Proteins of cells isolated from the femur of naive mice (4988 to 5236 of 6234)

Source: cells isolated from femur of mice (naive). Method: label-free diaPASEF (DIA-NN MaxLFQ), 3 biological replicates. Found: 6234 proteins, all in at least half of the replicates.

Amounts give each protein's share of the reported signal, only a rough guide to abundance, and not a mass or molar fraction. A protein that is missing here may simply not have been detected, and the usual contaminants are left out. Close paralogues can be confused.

| symbol | description | abundance (ppm) |
| --- | --- | --- |
| Dna2 | DNA replication ATP-dependent helicase/nuclease DNA2 | 16 |
| Grsf1 | G-rich sequence factor 1 | 16 |
| Trim16 | Tripartite motif-containing protein 16 | 16 |
| Bhmt | Betaine--homocysteine S-methyltransferase 1 | 16 |
| Camkk2 | Calcium/calmodulin-dependent protein kinase kinase 2 | 16 |
| Pcbd1 | Pterin-4-alpha-carbinolamine dehydratase | 16 |
| Jakmip1 | Janus kinase and microtubule-interacting protein 1 | 16 |
| Ppp2r5e | Serine/threonine-protein phosphatase 2A 56 kDa regulatory subunit epsilon isoform | 16 |
| Fbxo3 | F-box only protein 3 | 16 |
| Lztfl1 | Leucine zipper transcription factor-like protein 1 | 16 |
| Actr8 | Actin-related protein 8 | 16 |
| Eif2d | Eukaryotic translation initiation factor 2D | 16 |
| Inip | SOSS complex subunit C | 16 |
| Q3U6N9 | UPF0488 protein C8orf33 homolog | 16 |
| Krr1 | KRR1 small subunit processome component homolog | 16 |
| Ppil2 | RING-type E3 ubiquitin-protein ligase PPIL2 | 16 |
| Brap | BRCA1-associated protein | 16 |
| Pop4 | Ribonuclease P protein subunit p29 | 16 |
| Igsf1 | Immunoglobulin superfamily member 1 | 16 |
| Ciao2a | Cytosolic iron-sulfur assembly component 2A | 16 |
| Rab22a | Ras-related protein Rab-22A | 16 |
| Trpv2 | Transient receptor potential cation channel subfamily V member 2 | 16 |
| Kiaa0319l | Dyslexia-associated protein KIAA0319-like protein | 16 |
| Tha1 | L-threonine aldolase | 16 |
| Ttf2 | Transcription termination factor 2 | 16 |
| Brcc3 | Lys-63-specific deubiquitinase BRCC36 | 16 |
| Mdp1 | Magnesium-dependent phosphatase 1 | 16 |
| Stard10 | START domain-containing protein 10 | 16 |
| Ndufaf2 | NADH dehydrogenase [ubiquinone] 1 alpha subcomplex assembly factor 2 | 16 |
| Chit1 | Chitotriosidase-1 | 16 |
| Cmip | C-Maf-inducing protein | 16 |
| Lman2l | VIP36-like protein | 16 |
| Borcs6 | BLOC-1-related complex subunit 6 | 16 |
| Phc2 | Polyhomeotic-like protein 2 | 16 |
| Sde2 | Splicing regulator SDE2 | 16 |
| Ndufaf3 | NADH dehydrogenase [ubiquinone] 1 alpha subcomplex assembly factor 3 | 16 |
| Cpm | Carboxypeptidase M | 15 |
| Ltn1 | E3 ubiquitin-protein ligase listerin | 15 |
| Med28 | Mediator of RNA polymerase II transcription subunit 28 | 15 |
| Lbh | Protein LBH | 15 |
| Mios | GATOR2 complex protein MIOS | 15 |
| Igsf6 | Immunoglobulin superfamily member 6 | 15 |
| Ift22 | Intraflagellar transport protein 22 homolog | 15 |
| Commd5 | COMM domain-containing protein 5 | 15 |
| Ugt2b1 | UDP-glucuronosyltransferase | 15 |
| Ergic3 | Endoplasmic reticulum-Golgi intermediate compartment protein 3 | 15 |
| Tbc1d22a | TBC1 domain family member 22A | 15 |
| Pdp1 | [Pyruvate dehydrogenase [acetyl-transferring]]-phosphatase 1, mitochondrial | 15 |
| Tjp1 | Tight junction protein 1 | 15 |
| Ints9 | Integrator complex subunit 9 | 15 |
| Spin1 | Spindlin-1 | 15 |
| Ddhd2 | Triacylglycerol hydrolase DDHD2 | 15 |
| Ep400 | E1A-binding protein p400 | 15 |
| Prr14 | Proline-rich protein 14 | 15 |
| Tle3 | Transducin-like enhancer protein 3 | 15 |
| Thoc6 | THO complex subunit 6 homolog | 15 |
| Commd6 | COMM domain-containing protein 6 | 15 |
| Sppl2b | Signal peptide peptidase-like 2B | 15 |
| Nop10 | H/ACA ribonucleoprotein complex subunit 3 | 15 |
| Vps39 | Vam6/Vps39-like protein | 15 |
| Alkbh6 | Probable RNA/DNA demethylase ALKBH6 | 15 |
| Rpap1 | RNA polymerase II-associated protein 1 | 15 |
| Azi2 | 5-azacytidine-induced protein 2 | 15 |
| Stk25 | Serine/threonine-protein kinase 25 | 15 |
| Mphosph6 | M-phase phosphoprotein 6 | 15 |
| Stx17 | Syntaxin-17 | 15 |
| Washc5 | WASH complex subunit 5 | 15 |
| Rabggta | Geranylgeranyl transferase type-2 subunit alpha | 15 |
| Srl | Sarcalumenin | 15 |
| Bcl2 | Apoptosis regulator Bcl-2 | 15 |
| Sil1 | Nucleotide exchange factor SIL1 | 15 |
| Bcl2l11 | Bcl-2-like protein 11 | 15 |
| Nol6 | Nucleolar protein 6 | 15 |
| Tfdp1 | Transcription factor Dp-1 | 15 |
| Ankrd49 | Ankyrin repeat domain-containing protein 49 | 15 |
| Clec7a | C-type lectin domain family 7 member A | 15 |
| Hip1 | Huntingtin-interacting protein 1 | 15 |
| Tbc1d14 | TBC1 domain family member 14 | 15 |
| Dusp23 | Dual specificity protein phosphatase 23 | 15 |
| Ifi203 | Interferon-activable protein 203 | 15 |
| Scg2 | Secretogranin-2 | 15 |
| Mgam2-ps | Maltase-glucoamylase 2, pseudogene | 15 |
| Wars2 | Tryptophan--tRNA ligase, mitochondrial | 15 |
| Zbp1 | Z-DNA-binding protein 1 | 15 |
| Mt-Cyb | Cytochrome b | 15 |
| Tktl1 | Transketolase-like protein 1 | 15 |
| Ccdc117 | Coiled-coil domain-containing protein 117 | 15 |
| Cbr3 | Carbonyl reductase [NADPH] 3 | 15 |
| Cadm1 | Cell adhesion molecule 1 | 15 |
| Ostm1 | Osteopetrosis-associated transmembrane protein 1 | 15 |
| Cnot10 | CCR4-NOT transcription complex subunit 10 | 15 |
| Ankzf1 | tRNA endonuclease ANKZF1 | 15 |
| Mrpl2 | Large ribosomal subunit protein uL2m | 15 |
| Dapp1 | Dual adapter for phosphotyrosine and 3-phosphotyrosine and 3-phosphoinositide | 15 |
| Ppcs | Phosphopantothenate--cysteine ligase | 15 |
| St3gal2 | CMP-N-acetylneuraminate-beta-galactosamide-alpha-2,3-sialyltransferase 2 | 15 |
| Acbd5 | Acyl-CoA-binding domain-containing protein 5 | 15 |
| L1cam | Neural cell adhesion molecule L1 | 15 |
| Mfn2 | Mitofusin-2 | 15 |
| Tspan33 | Tetraspanin-33 | 15 |
| Ncor2 | Nuclear receptor corepressor 2 | 15 |
| Gtf2e1 | General transcription factor IIE subunit 1 | 15 |
| Runx2 | Runt-related transcription factor 2 | 15 |
| Prkrip1 | PRKR-interacting protein 1 | 15 |
| Stk32b | Serine/threonine-protein kinase 32B | 15 |
| Ighv1-62-3/Ighv1-72 | Ig heavy chain V region 1-62-3 | 15 |
| Gpr107 | Protein GPR107 | 15 |
| Coq5 | 2-methoxy-6-polyprenyl-1,4-benzoquinol methylase, mitochondrial | 15 |
| Abhd16a | Phosphatidylserine lipase ABHD16A | 15 |
| Pla2g4c | Cytosolic phospholipase A2 gamma | 15 |
| Mtr | Methionine synthase | 15 |
| Sult1a1 | Sulfotransferase 1A1 | 15 |
| Tsen34 | tRNA-splicing endonuclease subunit Sen34 | 15 |
| Taf6 | Transcription initiation factor TFIID subunit 6 | 15 |
| Utp18 | U3 small nucleolar RNA-associated protein 18 homolog | 15 |
| Chst12 | Carbohydrate sulfotransferase 12 | 15 |
| Elf1 | ETS-related transcription factor Elf-1 | 15 |
| Nip7 | 60S ribosome subunit biogenesis protein NIP7 homolog | 15 |
| Shoc2 | Leucine-rich repeat protein SHOC-2 | 15 |
| Q9D937 | Uncharacterized protein C11orf98 homolog | 15 |
| Cep57 | Centrosomal protein of 57 kDa | 15 |
| Pdcd2 | Programmed cell death protein 2 | 15 |
| Sdf2 | Stromal cell-derived factor 2 | 15 |
| Rundc1 | RUN domain-containing protein 1 | 15 |
| Ing5 | Inhibitor of growth protein 5 | 15 |
| Sema4c | Semaphorin-4C | 15 |
| Ppil3 | Peptidyl-prolyl cis-trans isomerase-like 3 | 15 |
| Fgl2 | Fibroleukin | 15 |
| Otud6b | Deubiquitinase OTUD6B | 15 |
| Cnnm3 | Metal transporter CNNM3 | 15 |
| Mta1 | Metastasis-associated protein MTA1 | 15 |
| Upf3b | UPF3 regulator of nonsense transcripts homolog B (yeast) | 15 |
| Ngdn | Neuroguidin | 15 |
| Chd1l | Chromodomain-helicase-DNA-binding protein 1-like | 15 |
| Fdx1 | Adrenodoxin, mitochondrial | 15 |
| Mettl16 | RNA N(6)-adenosine-methyltransferase METTL16 | 15 |
| Lclat1 | Lysocardiolipin acyltransferase 1 | 15 |
| Fmnl3 | Formin-like protein 3 | 15 |
| Kmt2b | Histone-lysine N-methyltransferase 2B | 15 |
| Mob4 | MOB-like protein phocein | 15 |
| Psmg4 | Proteasome assembly chaperone 4 | 15 |
| Pwwp3a | PWWP domain-containing DNA repair factor 3A | 15 |
| Trmt10c | tRNA methyltransferase 10 homolog C | 15 |
| Polr2m | DNA-directed RNA polymerase II subunit GRINL1A | 15 |
| Rdh11 | Retinol dehydrogenase 11 | 15 |
| Pias4 | E3 SUMO-protein ligase PIAS4 | 14 |
| Fut8 | Alpha-(1,6)-fucosyltransferase | 14 |
| Dmrtc1b | DMRT-like family C1b | 14 |
| Ccdc86 | Coiled-coil domain-containing protein 86 | 14 |
| Stx3 | Syntaxin-3 | 14 |
| Plekhg3 | Pleckstrin homology domain-containing family G member 3 | 14 |
| Mtss1 | Protein MTSS 1 | 14 |
| Pdcd11 | Protein RRP5 homolog | 14 |
| Fcn1 | Ficolin-1 | 14 |
| Mrpl55 | Large ribosomal subunit protein mL55 | 14 |
| Ndst2 | Bifunctional heparan sulfate N-deacetylase/N-sulfotransferase 2 | 14 |
| Dstyk | Dual serine/threonine and tyrosine protein kinase | 14 |
| Rars2 | Probable arginine--tRNA ligase, mitochondrial | 14 |
| Nfkbie | NF-kappa-B inhibitor epsilon | 14 |
| Hdac6 | Protein deacetylase HDAC6 | 14 |
| Dennd4a | DENN/MADD domain-containing 4A | 14 |
| Samd1 | Sterile alpha motif domain-containing protein 1 | 14 |
| S100b | Protein S100-B | 14 |
| Vamp4 | Vesicle-associated membrane protein 4 | 14 |
| Sntb1 | Beta-1-syntrophin | 14 |
| Phactr2 | Phosphatase and actin regulator | 14 |
| Toe1 | Target of EGR1 protein 1 | 14 |
| Tstd3 | Thiosulfate sulfurtransferase/rhodanese-like domain-containing protein 3 | 14 |
| Dicer1 | Endoribonuclease Dicer | 14 |
| Rraga | Ras-related GTP-binding protein A | 14 |
| Vps18 | Vacuolar protein sorting-associated protein 18 homolog | 14 |
| Eif2ak3 | Eukaryotic translation initiation factor 2-alpha kinase 3 | 14 |
| Pecam1 | Platelet endothelial cell adhesion molecule | 14 |
| Hdac3 | Histone deacetylase 3 | 14 |
| Ube2q1 | Ubiquitin-conjugating enzyme E2 Q1 | 14 |
| Pikfyve | 1-phosphatidylinositol 3-phosphate 5-kinase | 14 |
| Hbs1l | HBS1-like protein | 14 |
| Tmem214 | Transmembrane protein 214 | 14 |
| Bace1 | Beta-secretase 1 | 14 |
| Exosc1 | Exosome complex component CSL4 | 14 |
| Zfpl1 | Zinc finger protein-like 1 | 14 |
| Zc3h7b | Zinc finger CCCH type-containing 7B | 14 |
| Kmt5c | Histone-lysine N-methyltransferase KMT5C | 14 |
| Yars2 | Tyrosine--tRNA ligase, mitochondrial | 14 |
| Ints7 | Integrator complex subunit 7 | 14 |
| Papss1 | Bifunctional 3'-phosphoadenosine 5'-phosphosulfate synthase 1 | 14 |
| Slc25a22 | Mitochondrial glutamate carrier 1 | 14 |
| Ints6l | Integrator complex subunit 6-like | 14 |
| Gde1 | Glycerophosphodiester phosphodiesterase 1 | 14 |
| Cmbl | Carboxymethylenebutenolidase homolog | 14 |
| Uqcc1 | Ubiquinol-cytochrome c reductase complex assembly factor 1 | 14 |
| Kdsr | 3-ketodihydrosphingosine reductase | 14 |
| Polr3f | DNA-directed RNA polymerase III subunit RPC6 | 14 |
| Trim13 | E3 ubiquitin-protein ligase TRIM13 | 14 |
| Slc25a21 | Mitochondrial 2-oxodicarboxylate carrier | 14 |
| Asxl2 | Putative Polycomb group protein ASXL2 | 14 |
| Grip2 | Glutamate receptor-interacting protein 2 | 14 |
| Spp1 | Osteopontin | 14 |
| Pls1 | Plastin-1 | 14 |
| Acyp2 | Acylphosphatase-2 | 14 |
| Siae | Sialate O-acetylesterase | 14 |
| Dip2b | Disco-interacting protein 2 homolog B | 14 |
| Mlkl | Mixed lineage kinase domain-like protein | 14 |
| Dctn4 | Dynactin subunit 4 | 14 |
| Scaf4 | SR-related and CTD-associated factor 4 | 14 |
| Srbd1 | S1 RNA-binding domain-containing protein 1 | 14 |
| Micu1 | Calcium uptake protein 1, mitochondrial | 14 |
| Otub2 | Ubiquitin thioesterase OTUB2 | 14 |
| Ep300 | Histone acetyltransferase p300 | 14 |
| Ano10 | Anoctamin-10 | 14 |
| Arhgap23 | Rho GTPase-activating protein 23 | 14 |
| Q8K039 | Uncharacterized protein KIAA1143 homolog | 14 |
| Hdhd5 | Haloacid dehalogenase-like hydrolase domain-containing 5 | 14 |
| Ubl3 | Ubiquitin-like protein 3 | 14 |
| Mindy2 | Ubiquitin carboxyl-terminal hydrolase MINDY-2 | 14 |
| Otud7b | OTU domain-containing protein 7B | 14 |
| Arhgap11a | Rho GTPase-activating protein 11A | 14 |
| Phka2 | Phosphorylase b kinase regulatory subunit alpha, liver isoform | 14 |
| Ube2j1 | Ubiquitin-conjugating enzyme E2 J1 | 14 |
| Tnrc6b | Trinucleotide repeat-containing gene 6B protein | 14 |
| Znf622 | Cytoplasmic 60S subunit biogenesis factor ZNF622 | 14 |
| Ppp3cb | Serine/threonine-protein phosphatase 2B catalytic subunit beta isoform | 14 |
| Msrb2 | Methionine-R-sulfoxide reductase B2, mitochondrial | 14 |
| Mpi | Mannose-6-phosphate isomerase | 14 |
| Nop9 | Nucleolar protein 9 | 14 |
| Gstt1 | Glutathione S-transferase theta-1 | 14 |
| Clec4a | C-type lectin domain family 4 member A | 14 |
| Dhx8 | ATP-dependent RNA helicase DHX8 | 14 |
| Mrpl49 | Large ribosomal subunit protein mL49 | 14 |
| Lrch3 | DISP complex protein LRCH3 | 14 |
| Mtpap | Poly(A) RNA polymerase, mitochondrial | 14 |
| Tango2 | Transport and Golgi organization 2 homolog | 14 |
| Rassf5 | Ras association domain-containing protein 5 | 14 |
| Bmx | Cytoplasmic tyrosine-protein kinase BMX | 14 |
| Ly9 | T-lymphocyte surface antigen Ly-9 | 14 |
| Tnfrsf26 | Tumor necrosis factor receptor superfamily member 26 | 14 |
| Tsc22d1 | TSC22 domain family protein 1 | 14 |
| Ldah | Lipid droplet-associated hydrolase | 14 |
| Camk1d | Calcium/calmodulin-dependent protein kinase type 1D | 14 |
| Prkacb | cAMP-dependent protein kinase catalytic subunit beta | 14 |
| Dpp4 | Dipeptidyl peptidase 4 | 14 |
| Mrps25 | Small ribosomal subunit protein mS25 | 14 |
| Hemk2 | Methyltransferase HEMK2 | 14 |
| Kdm2a | Lysine-specific demethylase 2A | 14 |
| Nsd2 | Histone-lysine N-methyltransferase NSD2 | 14 |
| Trrap | Transformation/transcription domain-associated protein | 14 |
| Map2k6 | Dual specificity mitogen-activated protein kinase kinase 6 | 14 |
| Exosc2 | Exosome complex component RRP4 | 14 |
| Ryr1 | Ryanodine receptor 1 | 14 |